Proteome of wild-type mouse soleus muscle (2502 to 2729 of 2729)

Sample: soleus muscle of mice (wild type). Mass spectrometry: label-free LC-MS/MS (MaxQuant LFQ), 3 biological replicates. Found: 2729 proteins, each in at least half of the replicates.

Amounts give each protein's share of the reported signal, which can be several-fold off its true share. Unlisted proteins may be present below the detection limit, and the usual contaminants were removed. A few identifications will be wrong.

Argininosuccinate synthase (Ass1): 1.6 ppm; ADP-ribosylation factor GTPase-activating protein 2 (Arfgap2): 1.6 ppm; Large ribosomal subunit protein eL34 (Rpl34): 1.6 ppm; Dehydrogenase/reductase SDR family member 7B (Dhrs7b): 1.6 ppm; Proteasome assembly chaperone 4 (Psmg4): 1.6 ppm; Dipeptidyl peptidase 1 (Ctsc): 1.6 ppm; Transport and Golgi organization protein 1 homolog (Mia3): 1.6 ppm; Importin-4 (Ipo4): 1.6 ppm; Ubiquitin-associated protein 2 (Ubap2): 1.6 ppm; Mitochondrial carrier homolog 1 (Mtch1): 1.6 ppm; Heterogeneous nuclear ribonucleoprotein U-like protein 2 (Hnrnpul2): 1.6 ppm; Protein transport protein Sec61 subunit beta (Sec61b): 1.6 ppm; Serine/threonine-protein phosphatase 2A catalytic subunit beta isoform (Ppp2cb): 1.6 ppm; Phytanoyl-CoA dioxygenase, peroxisomal (Phyh): 1.6 ppm; ATP-binding cassette sub-family F member 3 (Abcf3): 1.6 ppm; UBX domain-containing protein 4 (Ubxn4): 1.6 ppm; Microtubule-associated protein RP/EB family member 3 (Mapre3): 1.6 ppm.
Serine/threonine-protein phosphatase 6 regulatory subunit 3 (Ppp6r3): 1.6 ppm; RNA-binding protein EWS (Ewsr1): 1.6 ppm; Tricarboxylate transport protein, mitochondrial (Slc25a1): 1.6 ppm; NudC domain-containing protein 3 (Nudcd3): 1.6 ppm; Nucleolysin TIAR (Tial1): 1.5 ppm; Caveolin-3 (Cav3): 1.5 ppm; Arf-GAP with Rho-GAP domain, ANK repeat and PH domain-containing protein 1 (Arap1): 1.5 ppm; Diphthine methyl ester synthase (Dph5): 1.5 ppm; Regulation of nuclear pre-mRNA domain-containing protein 1B (Rprd1b): 1.5 ppm; Fucose mutarotase (Fuom): 1.5 ppm; Major prion protein (Prnp): 1.5 ppm; Small nuclear ribonucleoprotein Sm D2 (Snrpd2): 1.5 ppm; Beta-2-glycoprotein 1 (Apoh): 1.4 ppm; Collagen alpha-6(VI) chain (Col6a6): 1.4 ppm; DCN1-like protein 1 (Dcun1d1): 1.4 ppm; Rab3 GTPase-activating protein non-catalytic subunit (Rab3gap2): 1.4 ppm; Short coiled-coil protein (Scoc): 1.4 ppm.
Thioredoxin-related transmembrane protein 1 (Tmx1): 1.4 ppm; Alkaline phosphatase, tissue-nonspecific isozyme (Alpl): 1.4 ppm; Cytochrome b (Mt-Cyb): 1.4 ppm; Ras-related protein Rab-22A (Rab22a): 1.4 ppm; Nuclear autoantigenic sperm protein (Nasp): 1.4 ppm; Heat shock 70 kDa protein 12A (Hspa12a): 1.4 ppm; Small nuclear ribonucleoprotein F (Snrpf): 1.4 ppm; Stalled ribosome sensor GCN1 (Gcn1): 1.4 ppm; LIM and senescent cell antigen-like-containing domain protein 1 (Lims1): 1.4 ppm; Enoyl-CoA hydratase domain-containing protein 2, mitochondrial (Echdc2): 1.4 ppm; Mitochondrial import inner membrane translocase subunit Tim29 (Timm29): 1.4 ppm; Liprin-alpha-3 (Ppfia3): 1.4 ppm; Gamma-aminobutyric acid receptor-associated protein-like 2 (Gabarapl2): 1.4 ppm; Interferon regulatory factor 3 (Irf3): 1.4 ppm; Pyroglutamyl-peptidase 1 (Pgpep1): 1.4 ppm; BRISC and BRCA1-A complex member 2 (Babam2): 1.4 ppm; Guanine nucleotide-exchange factor SEC12 (Preb): 1.4 ppm.
Splicing factor 1 (Sf1): 1.4 ppm; Very-long-chain 3-oxoacyl-CoA reductase (Hsd17b12): 1.4 ppm; Uracil phosphoribosyltransferase homolog (Uprt): 1.3 ppm; Tubulin-specific chaperone C (Tbcc): 1.3 ppm; Nucleobindin-2 (Nucb2): 1.3 ppm; Mitochondrial Rho GTPase 1 (Rhot1): 1.3 ppm; 17S U2 SnRNP complex component HTATSF1 (Htatsf1): 1.3 ppm; Protein phosphatase EYA4 (Eya4): 1.3 ppm; Thioredoxin reductase 3 (Txnrd3): 1.3 ppm; Catechol O-methyltransferase domain-containing protein 1 (Comtd1): 1.3 ppm; Cytochrome c oxidase assembly protein COX20, mitochondrial (Cox20): 1.3 ppm; Sterol-4-alpha-carboxylate 3-dehydrogenase, decarboxylating (Nsdhl): 1.3 ppm; Transmembrane emp24 domain-containing protein 1 (Tmed1): 1.3 ppm; Disabled homolog 2 (Dab2): 1.3 ppm; Large ribosomal subunit protein eL20 (Rpl18a): 1.3 ppm; Glycosylphosphatidylinositol-anchored high density lipoprotein-binding protein 1 (Gpihbp1): 1.3 ppm; ATP-dependent clpX-like chaperone, mitochondrial (Clpx): 1.3 ppm.
Protein canopy homolog 3 (Cnpy3): 1.3 ppm; Coatomer subunit epsilon (Cope): 1.3 ppm; Lymphatic vessel endothelial hyaluronic acid receptor 1 (Lyve1): 1.3 ppm; Ubiquitin-like domain-containing CTD phosphatase 1 (Ublcp1): 1.3 ppm; Cytoplasmic FMR1-interacting protein 1 (Cyfip1/Cyfip2): 1.3 ppm; Calcium load-activated calcium channel (Tmco1): 1.3 ppm; Phosphoserine aminotransferase (Psat1): 1.3 ppm; Small nuclear ribonucleoprotein E (Snrpe): 1.3 ppm; U6 snRNA-associated Sm-like protein LSm3 (Lsm3): 1.2 ppm; Nucleoside diphosphate kinase 3 (Nme3): 1.2 ppm; 2-hydroxyacyl-CoA lyase 1 (Hacl1): 1.2 ppm; Glutamine--fructose-6-phosphate aminotransferase [isomerizing] 1 (Gfpt1/Gfpt2): 1.2 ppm; Glycerol-3-phosphate acyltransferase 3 (Gpat3): 1.2 ppm; Nuclear pore glycoprotein p62 (Nup62): 1.2 ppm; Translation initiation factor eIF2 assembly protein (Cdc123): 1.2 ppm; 5'-AMP-activated protein kinase catalytic subunit alpha-1 (Prkaa1): 1.2 ppm; HIG1 domain family member 2A (Higd2a): 1.2 ppm.
Essential MCU regulator, mitochondrial (Smdt1): 1.2 ppm; Heme A synthase COX15 (Cox15): 1.2 ppm; RUN and FYVE domain-containing protein 1 (Rufy1): 1.2 ppm; E3 ubiquitin-protein ligase UBR1 (Ubr1): 1.2 ppm; Poly(U)-binding-splicing factor PUF60 (Puf60): 1.2 ppm; Myeloid-associated differentiation marker (Myadm): 1.2 ppm; U6 snRNA-associated Sm-like protein LSm5 (Lsm5): 1.2 ppm; ADP-sugar pyrophosphatase (Nudt5): 1.2 ppm; Cytochrome P450 (Cyp2d22): 1.2 ppm; Synaptosomal-associated protein 29 (Snap29): 1.2 ppm; Brain acid soluble protein 1 (Basp1): 1.2 ppm; Uridine diphosphate glucose pyrophosphatase NUDT14 (Nudt14): 1.2 ppm; Transcription factor p65 (Rela): 1.1 ppm; Uncharacterized protein C1orf50 homolog (Q5EBG8): 1.1 ppm; ADP-ribosylation factor-like protein 2 (Arl2): 1.1 ppm; Small integral membrane protein 13 (Smim13): 1.1 ppm; Cytochrome c oxidase copper chaperone (Cox17): 1.1 ppm.
Serine/arginine-rich splicing factor 2 (Srsf2): 1.1 ppm; Calcium-independent phospholipase A2-gamma (Pnpla8): 1.1 ppm; Thioredoxin domain-containing protein 9 (Txndc9): 1.1 ppm; Phosphatidylserine decarboxylase proenzyme, mitochondrial (Pisd): 1.1 ppm; RNA-binding protein Ro60 (RO60): 1.1 ppm; Trafficking protein particle complex subunit 2 (Trappc2): 1.1 ppm; Rab proteins geranylgeranyltransferase component A 1 (Chm): 1.1 ppm; Vacuolar protein sorting-associated protein 4B (Vps4b): 1.1 ppm; Dynactin subunit 3 (Dctn3): 1.1 ppm; Ankyrin repeat and SOCS box protein 13 (Asb13): 1.1 ppm; BLOC-1-related complex subunit 6 (Borcs6): 1.1 ppm; Apoptosis-associated speck-like protein containing a CARD (Pycard): 1 ppm; Fibulin-1 (Fbln1): 1 ppm; Actin-binding LIM protein 2 (Ablim2): 1 ppm; Glucosamine 6-phosphate N-acetyltransferase (Gnpnat1): 1 ppm; 5'(3')-deoxyribonucleotidase, mitochondrial (Nt5m): 1 ppm; Serine protease inhibitor A3N (Serpina3n/Serpina3g): 1 ppm.
Kinesin-like protein KIF1C (Kif1c): 1 ppm; Large ribosomal subunit protein mL55 (Mrpl55): 1 ppm; Stromal cell-derived factor 2 (Sdf2): 1 ppm; Ubiquitin-conjugating enzyme E2 H (Ube2h): 1 ppm; Guanine nucleotide-binding protein subunit alpha-14 (Gna14): 1 ppm; BAG family molecular chaperone regulator 5 (Bag5): 0.99 ppm; Large ribosomal subunit protein mL66 (Mrps18a): 0.99 ppm; CDK5 regulatory subunit-associated protein 3 (Cdk5rap3): 0.99 ppm; ATP-dependent RNA helicase DHX15 (Dhx15): 0.98 ppm; Tubulin-specific chaperone E (Tbce): 0.97 ppm; Actin-histidine N-methyltransferase (Setd3): 0.97 ppm; Ectonucleoside triphosphate diphosphohydrolase 5 (Entpd5): 0.97 ppm; Platelet-activating factor acetylhydrolase IB subunit alpha1 (Pafah1b3): 0.97 ppm; Dynamin-3 (Dnm3): 0.97 ppm; Rho-related GTP-binding protein RhoB (Rhob): 0.96 ppm; Hippocalcin-like protein 1 (Hpcal1): 0.95 ppm; Biotin--protein ligase (Hlcs): 0.94 ppm.
Large ribosomal subunit protein bL20m (Mrpl20): 0.94 ppm; 2-oxoglutarate dehydrogenase-like, mitochondrial (Ogdhl): 0.93 ppm; Chloride channel protein 1 (Clcn1): 0.93 ppm; Serine/threonine-protein kinase SIK3 (Sik3): 0.93 ppm; Protein adenylyltransferase SelO, mitochondrial (Selenoo): 0.93 ppm; Syntenin-1 (Sdcbp): 0.92 ppm; EH domain-containing protein 3 (Ehd3): 0.91 ppm; Vigilin (Hdlbp): 0.9 ppm; Splicing factor 3B subunit 1 (Sf3b1): 0.9 ppm; Interferon-activable protein 205-A (Ifi205a): 0.89 ppm; Ubiquitin conjugation factor E4 A (Ube4a): 0.89 ppm; Very low-density lipoprotein receptor (Vldlr): 0.86 ppm; DnaJ homolog subfamily C member 28 (Dnajc28): 0.85 ppm; Protein NipSnap homolog 3B (Nipsnap3b): 0.85 ppm; Peptidyl-prolyl cis-trans isomerase H (Ppih): 0.84 ppm; Nuclear pore complex protein Nup155 (Nup155): 0.84 ppm; GDP-D-glucose phosphorylase 1 (Gdpgp1): 0.84 ppm.
Serine/threonine-protein phosphatase 6 regulatory subunit 2 (Ppp6r2): 0.84 ppm; NAD-dependent protein deacetylase sirtuin-3 (Sirt3): 0.82 ppm; DNA repair nuclease/redox regulator APEX1 (Apex1): 0.82 ppm; F-BAR domain only protein 2 (Fcho2): 0.82 ppm; Lysophosphatidylserine lipase ABHD12 (Abhd12): 0.81 ppm; Probable ATP-dependent RNA helicase DDX5 (Ddx5): 0.81 ppm; Nicastrin (Ncstn): 0.81 ppm; Presenilin-associated rhomboid-like protein, mitochondrial (Parl): 0.8 ppm; DnaJ homolog subfamily A member 1 (Dnaja1): 0.8 ppm; A-kinase anchor protein 8 (Akap8): 0.8 ppm; Tyrosine-protein phosphatase non-receptor type 6 (Ptpn6): 0.79 ppm; N-acetylgalactosamine-6-sulfatase (Galns): 0.77 ppm; Isochorismatase domain-containing protein 2B (Isoc2b): 0.76 ppm; Selenoprotein M (Selenom): 0.75 ppm; Lysosomal Pro-X carboxypeptidase (Prcp): 0.74 ppm; GTPase NRas (Nras): 0.73 ppm; Protein PALS2 (Pals2): 0.73 ppm.
Glycogen synthase kinase-3 alpha (Gsk3a): 0.73 ppm; Exocyst complex component 8 (Exoc8): 0.72 ppm; DnaJ homolog subfamily A member 3, mitochondrial (Dnaja3): 0.72 ppm; von Willebrand factor (Vwf): 0.71 ppm; Glutamyl aminopeptidase (Enpep): 0.71 ppm; Emerin (Emd): 0.7 ppm; TBC1 domain family member 24 (Tbc1d24): 0.69 ppm; La-related protein 1 (Larp1): 0.69 ppm; Angiogenin (Ang): 0.69 ppm; 26S proteasome non-ATPase regulatory subunit 10 (Psmd10): 0.69 ppm; Trafficking protein particle complex 8 (Trappc8): 0.68 ppm; Arf-GAP domain and FG repeat-containing protein 1 (Agfg1): 0.68 ppm; Immunity-related GTPase family Q protein (Irgq): 0.67 ppm; Zinc phosphodiesterase ELAC protein 2 (Elac2): 0.66 ppm; Calcium uptake protein 1, mitochondrial (Micu1): 0.65 ppm; Coatomer subunit gamma-2 (Copg2): 0.63 ppm; TBC1 domain family member 4 (Tbc1d4): 0.63 ppm.
Mitochondrial dynamics protein MID49 (Mief2): 0.61 ppm; Transforming growth factor beta-1-induced transcript 1 protein (Tgfb1i1): 0.6 ppm; Zinc finger CCCH domain-containing protein 15 (Zc3h15): 0.6 ppm; N-alpha-acetyltransferase 25, NatB auxiliary subunit (Naa25): 0.57 ppm; Cytochrome c oxidase assembly factor 7 (Coa7): 0.56 ppm; Ubiquitin carboxyl-terminal hydrolase 10 (Usp10): 0.55 ppm; Golgi phosphoprotein 3 (Golph3/Golph3l): 0.53 ppm; Heterogeneous nuclear ribonucleoprotein L-like (Hnrnpll): 0.52 ppm; Apoptotic chromatin condensation inducer in the nucleus (Acin1): 0.52 ppm; Syntaxin-binding protein 3 (Stxbp3): 0.52 ppm; Acylglycerol kinase, mitochondrial (Agk): 0.51 ppm; Rab3 GTPase-activating protein catalytic subunit (Rab3gap1): 0.51 ppm; Hydroxyacylglutathione hydrolase-like protein (Haghl): 0.47 ppm; N-acetylated-alpha-linked acidic dipeptidase 2 (Naalad2): 0.46 ppm; Biotinidase (Btd): 0.45 ppm; Paladin (Pald1): 0.45 ppm; Choline/ethanolamine kinase (Chkb): 0.44 ppm.
Sec1 family domain-containing protein 2 (Scfd2): 0.41 ppm; Trafficking protein particle complex subunit 4 (Trappc4): 0.41 ppm; Multifunctional protein CAD (Cad): 0.39 ppm; Popeye domain-containing protein 1 (Popdc1): 0.39 ppm; Polyunsaturated fatty acid lipoxygenase ALOX15 (Alox15): 0.38 ppm; 5-formyltetrahydrofolate cyclo-ligase (Mthfs): 0.38 ppm; N-acylglucosamine 2-epimerase (Renbp): 0.37 ppm; Progranulin (Grn): 0.36 ppm; Collagen alpha-1(XII) chain (Col12a1): 0.35 ppm; AP-1 complex subunit sigma-2 (Ap1s2): 0.35 ppm; Cholinesterase (Bche): 0.32 ppm; MAGUK p55 subfamily member 3 (Mpp3): 0.32 ppm; SPARC-like protein 1 (Sparcl1): 0.31 ppm; Nuclear pore complex protein Nup153 (Nup153): 0.3 ppm; Non-histone chromosomal protein HMG-17 (Hmgn2): 0.3 ppm; Signal peptidase complex catalytic subunit SEC11A (Sec11a): 0.29 ppm; Myotonin-protein kinase (Dmpk): 0.27 ppm.
Phosphatidylinositol 3-kinase regulatory subunit alpha (Pik3r1): 0.27 ppm; ATP-dependent RNA helicase DDX42 (Ddx42): 0.25 ppm; Sialidase-2 (Neu2): 0.19 ppm; DDRGK domain-containing protein 1 (Ddrgk1): 0.15 ppm; Stromal cell-derived factor 2-like protein 1 (Sdf2l1): 0.1 ppm; Latent-transforming growth factor beta-binding protein 1 (Ltbp1): 0.058 ppm; Microtubule-associated protein 1B (Map1b): 0.051 ppm.